Title: TMEM143 – Transmembrane protein 143 in Homo sapiens [Q96AN5]

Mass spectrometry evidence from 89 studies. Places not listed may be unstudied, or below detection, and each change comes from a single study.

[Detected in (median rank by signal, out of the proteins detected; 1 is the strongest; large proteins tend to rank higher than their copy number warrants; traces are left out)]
- occipital artery | no. 700 of 4200 (1 study)
- myocardium | no. 590 of 2800 (1 study)
- right ventricle myocardium | no. 690 of 2600 (1 study)
- soleus muscle | no. 1000 of 4700 (2 studies, 740 to 1300)
- type 1 skeletal muscle fibers | no. 720 of 1900 (1 study)
- interventricular septum | no. 1200 of 5400 (1 study)
- type 2 skeletal muscle fibers | no. 780 of 1900 (1 study)
- skeletal muscle fibers | no. 850 of 2200 (7 studies, 500 to 1200)
- muscle-tendon tissue | no. 1000 of 3000 (1 study)
- left ventricle | no. 1300 of 5000 (5 studies, 720 to 1800)
- heart left ventricle | no. 1100 of 3100 (5 studies, 500 to 1400)
- heart | no. 1300 of 4200 (3 studies, 840 to 1400)
- skeletal muscle | no. 970 of 2100 (16 studies, middle half 810 to 1200)
- left atrium | no. 1800 of 5300 (1 study)
- left ventricle myocardium | no. 1300 of 2700 (2 studies, 710 to 1800)
- 2-cell embryo | no. 2000 of 6100 (1 study)
- right atrium | no. 1900 of 5200 (2 studies, 1800 to 2000)
- oocytes | no. 1200 of 1900 (1 study)
- right atrial appendage | no. 1700 of 3900 (1 study)
- anterior lens capsule | no. 2100 of 5500 (1 study)
- temporal artery | no. 1900 of 4200 (1 study)
- cardiac organoids | no. 2400 of 6600 (1 study)
- germinal vesicle oocytes | no. 2300 of 6000 (1 study)
- left atrial appendage | no. 1400 of 2200 (1 study)
- kidney | no. 2700 of 4800 (2 studies, 2000 to 3300)
- subcutaneous adipose tissue | no. 2500 of 3900 (1 study)
- kidney tubulointerstitium | no. 3300 of 6800 (1 study)
- hepatocytes | no. 3000 of 5200 (2 studies, 2900 to 3000)
- sperm | no. 3500 of 6800 (2 studies, 1200 to 5800)
- kidney tubules | no. 3200 of 5000 (1 study)
- kidney cortex | no. 3600 of 6200 (1 study)
- liver | no. 3600 of 5600 (3 studies, 3400 to 5100)
- substantia nigra | no. 3500 of 5200 (1 study)
- prefrontal cortex | no. 4500 of 8500 (1 study)
- midbrain organoids | no. 3900 of 6300 (1 study)
- retinal pigment epithelium | no. 4600 of 7100 (1 study)
- thoracic aorta | no. 4500 of 6800 (1 study)
- D283 Med cells | no. 5400 of 9600 (1 study)
- iPSC-derived dopaminergic neurons | no. 5600 of 8800 (1 study)
- SEM cells | no. 5400 of 8100 (1 study)
- HepG2 cells | no. 5600 of 8200 (1 study)
- iPSC-derived cardiomyocytes | no. 7600 of 11000 (1 study)

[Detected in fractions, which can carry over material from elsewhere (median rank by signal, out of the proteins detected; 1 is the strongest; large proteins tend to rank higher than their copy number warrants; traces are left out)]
- skeletal muscle, mitochondria-enriched fraction | no. 320 of 1100 (1 study)

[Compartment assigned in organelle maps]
- mitochondrion (UniProt gives membrane) | NCI-H1568 cells, NCI-H1975 cells, NCI-H2009 cells, NCI-H727 cells, liver
- mitochondrial membrane (UniProt gives membrane) | HCC827 cells, MCF7 cells, NCI-H322 cells

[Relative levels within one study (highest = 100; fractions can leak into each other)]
- HCC70 cells 100, SK-BR-3 cells 69, MCF7 cells 66, HCC1937 cells 60, down to BT-549 cells 32
- HCC2157 cells 100, SUM185PE cells 81, MDA-MB-231 cells 77, MDA-MB-453 cells 72, down to BT-549 cells 53
- KARPAS-45 cells 100, COG-LL-394h cells 94, MHH-CALL-4 cells 90, Kasumi-10 cells 88, down to MOLT-17 cells 30

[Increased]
- RSL3 vs vehicle (DMSO) — human HT-1080 fibrosarcoma cells — 1.5× (n=3)
- day 2 vs day 0 of neuronal differentiation — H9 human embryonic stem cells differentiating into induced neurons by NGN2 induction — 1.6× (n=2)
- day 4 vs day 0 of neuronal differentiation — H9 human embryonic stem cells differentiating into induced neurons by NGN2 induction — 2.6× (n=2)
- day 6 vs day 0 of neuronal differentiation — H9 human embryonic stem cells differentiating into induced neurons by NGN2 induction — 2.8× (n=2)
- day 8 vs day 0 of neuronal differentiation — H9 human embryonic stem cells differentiating into induced neurons by NGN2 induction — 2.9× (n=2); this study has 2 more such comparisons
- day 60 vs day 5 of maturation, cTnC D65A mutant — human iPSC-derived cardiomyocytes — quantified only in D65A day 60 flat (n=3)
- day 7 of neuronal differentiation vs undifferentiated iPSCs — human KOLF2.1J iPSCs differentiated into neurons in culture — 7.7× (n=5)
- day 10 of neuronal differentiation vs undifferentiated iPSCs — human KOLF2.1J iPSCs differentiated into neurons in culture — 6× (n=5)
- day 14 of neuronal differentiation vs undifferentiated iPSCs — human KOLF2.1J iPSCs differentiated into neurons in culture — 17× (n=5)
- day 21 of neuronal differentiation vs undifferentiated iPSCs — human KOLF2.1J iPSCs differentiated into neurons in culture — 15× (n=5)
- day 28 of neuronal differentiation vs undifferentiated iPSCs — human KOLF2.1J iPSCs differentiated into neurons in culture — 15× (n=5)
- hepatocellular carcinoma vs intrahepatic cholangiocarcinoma on normal liver — fresh-frozen tumour tissue from patients with liver or bile duct cancers — 8.3× (n=6)

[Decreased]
- 48 h after enzymatic dissociation vs undissociated monolayer — human induced pluripotent stem cell-derived retinal pigment epithelium monolayers — 1.5× (n=3)
- HFrEF with right ventricular dysfunction vs non-failing donor hearts — right ventricular myocardium of human hearts — 1.5× (n=10)
- semantic dementia vs non-demented controls — laser-microdissected grey matter of temporal cortex from human post-mortem brain — 1.5× (n=22)
- reconditioning with whole blood vs decellularized — tissue-engineered human veins — 1.3× (n=15)

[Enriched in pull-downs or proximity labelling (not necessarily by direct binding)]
- active ARL5A (Q70L) bait vs BioID2 alone — NeutrAvidin pull-downs of biotinylated proteins from human HEK293T cells expressing mitochondria-targeted BioID2 fusions — 2.4× (n=3)

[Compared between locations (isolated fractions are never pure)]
- density fraction 7 (mitochondria-enriched EVs) vs fraction 4 (endo-lysosomal-enriched EVs) — extracellular vesicles isolated by density gradient from postmortem brain tissue of individuals with Alzheimer's disease — 8.1× higher (n=8)
- density fraction 8 vs fraction 1 — extracellular vesicles isolated by density gradient from postmortem brain tissue of individuals with Alzheimer's disease — 3.9× higher (n=5)
- FOXJ1-positive vs FOXJ1-negative epithelium — laser-microdissected epithelial cells from human fallopian tube lesions and high-grade serous carcinoma — 1.5× higher (n=25)